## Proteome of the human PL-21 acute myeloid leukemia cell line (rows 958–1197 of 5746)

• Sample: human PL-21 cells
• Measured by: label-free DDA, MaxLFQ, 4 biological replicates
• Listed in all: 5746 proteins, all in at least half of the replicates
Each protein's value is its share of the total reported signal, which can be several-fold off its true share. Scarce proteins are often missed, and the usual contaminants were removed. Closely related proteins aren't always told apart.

Gene,Amount (%)
CORO1C,0.019
KPNA1,0.019
TMX1,0.019
RUFY1,0.019
SH3KBP1,0.019
SLTM,0.019
UBE2M,0.019
IMPDH1,0.019
THOC2,0.019
ADSS2,0.019
SH3BP1,0.019
DAZAP1,0.019
RBM25,0.019
GFM1,0.019
BAZ1A,0.019
SART1,0.019
SERPINB8,0.019
KIF11,0.018
TXNDC17,0.018
SAP18,0.018
POLR2A,0.018
RPA2,0.018
VPS13C,0.018
CHMP4B,0.018
SEC13,0.018
BASP1,0.018
UNC45A,0.018
POLD1,0.018
ELOC,0.018
STAT1,0.018
ACACA,0.018
FAU,0.018
SNRPA1,0.018
CIAPIN1,0.018
LIG1,0.018
EXOSC10,0.018
PFDN5,0.018
ARFGEF1,0.018
HLA-C,0.018
SNRNP40,0.018
TXNL1,0.018
CWC27,0.018
MDN1,0.018
POLR2B,0.018
GRN,0.018
MACF1,0.018
NMT1,0.018
CPOX,0.018
SUCLA2,0.018
RRM1,0.018
EWSR1,0.018
IARS2,0.018
ETF1,0.018
MT-CO2,0.018
UBXN7,0.018
CREG1,0.018
PMPCA,0.018
MOGS,0.018
ERP44,0.018
TARDBP,0.017
PCM1,0.017
CHORDC1,0.017
PSPC1,0.017
GLG1,0.017
IDE,0.017
TM9SF2,0.017
PPP5C,0.017
FARSB,0.017
RAB8A,0.017
SUPT5H,0.017
SRSF10,0.017
HEXA,0.017
DAP,0.017
DNAJB1,0.017
XPO7,0.017
CDV3,0.017
GPD2,0.017
SCAMP3,0.017
DCTN2,0.017
EEA1,0.017
CMPK1,0.017
COPS4,0.017
MRE11,0.017
TBL1XR1,0.017
LRPAP1,0.017
SNRPD3,0.017
COPS2,0.017
PHF5A,0.017
PABPN1/BCL2L2,0.017
ECHS1,0.017
SARS1,0.017
BCCIP,0.017
PNPT1,0.017
VPS4B,0.017
VPS29,0.017
ATG3,0.017
PRDX5,0.017
RPL36,0.017
UQCRH,0.017
NAA10,0.017
TECR,0.017
RAB5C,0.017
LMNA,0.017
DOCK8,0.017
CBR1,0.016
CCAR1,0.016
RPS24,0.016
RAB27A,0.016
SNX5,0.016
SNX1,0.016
CSK,0.016
UQCRFS1/UQCRFS1P1,0.016
ACSL4,0.016
ARGLU1,0.016
TMOD3,0.016
HARS1,0.016
ERO1A,0.016
SDF2L1,0.016
CYB5R3,0.016
CDK6,0.016
SNRPB2,0.016
CHAMP1,0.016
SRPRB,0.016
CELF2,0.016
SOD2,0.016
ISG20L2,0.016
SMS,0.016
NRDC,0.016
PACSIN2,0.016
FABP5,0.016
ATP6V1E1,0.016
PDHA1,0.016
ANXA7,0.016
TRMT10C,0.016
TIPRL,0.016
DNAJB11,0.016
DLAT,0.016
SEPTIN2,0.016
MAPK14,0.016
TOMM40,0.016
SMARCD2,0.016
WDR43,0.016
CTBP1,0.016
LYPLA2,0.016
CNN2,0.016
WDR12,0.016
MTHFD1L,0.016
UFC1,0.016
CARS1,0.016
NUP153,0.016
CYB5B,0.016
GRWD1,0.016
AP3D1,0.016
SGTA,0.016
PDCD4,0.016
RPS29,0.016
IRS2,0.016
GET3,0.016
AIP,0.016
AP3B1,0.016
OTUB1,0.016
PSMD4,0.016
COMMD2,0.016
SRI,0.015
SYK,0.015
MAT2B,0.015
SRRM1,0.015
CLIC4,0.015
APMAP,0.015
STK26,0.015
CUL1,0.015
DDX19A,0.015
GTPBP4,0.015
SSR1,0.015
SF1,0.015
ITPR2,0.015
HSP90AB2P,0.015
PPP3CA,0.015
GNG5,0.015
UCK2,0.015
DDX23,0.015
BLVRA,0.015
RNASEH2B,0.015
GNL3,0.015
GLUL,0.015
RRM2,0.015
NUP133,0.015
MAD2L1,0.015
STK10,0.015
ARF4,0.015
FXR1,0.015
SUPT6H,0.015
FANCI,0.015
CSNK2B,0.015
ERLIN1,0.015
HEXB,0.015
STXBP2,0.015
DCTPP1,0.015
GOLGB1,0.015
TFAM,0.015
CHERP,0.015
ALDOC,0.015
SRSF9,0.015
SNRPD1,0.015
NCF1/NCF1B/NCF1C,0.015
SART3,0.015
FARSA,0.014
ACO1,0.014
PEPD,0.014
IDI1,0.014
AP1M1,0.014
TIAL1,0.014
PFDN1,0.014
SF3A2,0.014
SEC24D,0.014
H1-10,0.014
PPT1,0.014
DIAPH2,0.014
TOMM34,0.014
HSD17B11,0.014
TMEM43,0.014
TMED9,0.014
TTI1,0.014
APOBR,0.014
CTSB,0.014
SF3B4,0.014
NANS,0.014
NDRG1,0.014
PSMD8,0.014
PGAM5,0.014
ARHGAP17,0.014
PRKAR1A,0.014
TMEM109,0.014
SNX2,0.014
SEC63,0.014
BRIX1,0.014
CCDC124,0.014
ASAH1,0.014
PDHB,0.014
AP2B1,0.014